**rsbX Phosphoserine phosphatase RsbX, Bacillus subtilis [P17906]**

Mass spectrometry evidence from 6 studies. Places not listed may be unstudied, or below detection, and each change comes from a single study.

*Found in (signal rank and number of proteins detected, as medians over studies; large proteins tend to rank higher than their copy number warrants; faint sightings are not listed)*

pellicle biofilm — #1100 of 2500 (1 study)
cultured cells — #1100 of 1800 (3 studies, 1100 to 1300)

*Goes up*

75 g/L surfactin (10 min) vs untreated — Bacillus subtilis strain 168 (KM0) cells grown in mineral salt medium — 1.8-fold (n=3)
3% ethanol (60 min) vs untreated — Bacillus subtilis PY79 wild-type cells — 2.7-fold (n=3)
3% ethanol (60 min) vs untreated, in rsbRA/rsbS stop-codon strain — Bacillus subtilis PY79 cells with stop codons in rsbRA and rsbS and deletion of other stressosome components — 7.6-fold (n=3)
transition phase vs late exponential phase, wild type — Bacillus subtilis 168 cells grown in LB — 1.8-fold (n=4)
transition phase vs late exponential phase, ymcA deletion — Bacillus subtilis 168 cells grown in LB — 2.6-fold (n=4)
transition phase vs late exponential phase, (p)ppGpp0 mutant — Bacillus subtilis 168 cells grown in LB — 5.2-fold (n=4)
transition phase vs late exponential phase, (p)ppGpp0 ymcA double mutant — Bacillus subtilis 168 cells grown in LB — 7.4-fold (n=4)

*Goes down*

stressosome component deletion vs wild type, untreated — Bacillus subtilis PY79 cells with clean deletion of rsbRA-rsbS and all other stressosome components vs Bacillus subtilis PY79 wild-type cells — 2.1-fold (n=3)
rsbRA and rsbS stop codons with other stressosome component deletions vs wild type, untreated — Bacillus subtilis PY79 cells with stop codons in rsbRA and rsbS and deletion of other stressosome components vs Bacillus subtilis PY79 wild-type cells — 1.8-fold (n=3)
ymcA deletion vs (p)ppGpp0 parent, late exponential phase — Bacillus subtilis 168 cells grown in LB — 2.1-fold (n=4)
20 h vs 8 h of biofilm growth — pellicle biofilm of Bacillus subtilis NCIB 3610 — 2.1-fold (n=3)
32 h vs 8 h of biofilm growth — pellicle biofilm of Bacillus subtilis NCIB 3610 — 2.5-fold (n=3)